# At5g14710 ((thale cress) hypothetical protein), Arabidopsis thaliana

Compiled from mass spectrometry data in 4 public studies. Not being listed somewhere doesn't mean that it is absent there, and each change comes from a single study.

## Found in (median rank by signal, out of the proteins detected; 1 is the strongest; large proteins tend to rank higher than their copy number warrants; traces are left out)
* seedling [rank 3100 of 6100 (1 study)]
* whole plant [rank 4000 of 7700 (2 studies, 2200 to 5800)]

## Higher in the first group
* Arabidopsis thaliana Col-0 plants; nitrogen starvation vs control with nitrogen: 1.7-fold (n=4)
* Arabidopsis thaliana plants; nitrogen starvation vs control with nitrogen, in atg5 knockout: 3.2-fold (n=4)

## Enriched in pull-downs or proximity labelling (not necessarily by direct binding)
* affinity purifications from Arabidopsis thaliana seedlings; PAG1 pull-down vs untagged Col-0 control, both without ATP: quantified only in PAG1 no ATP (n=3)
* affinity purifications from Arabidopsis thaliana seedlings; PAG1 pull-down vs untagged Col-0 control, both with ATP: quantified only in PAG1 +ATP (n=3)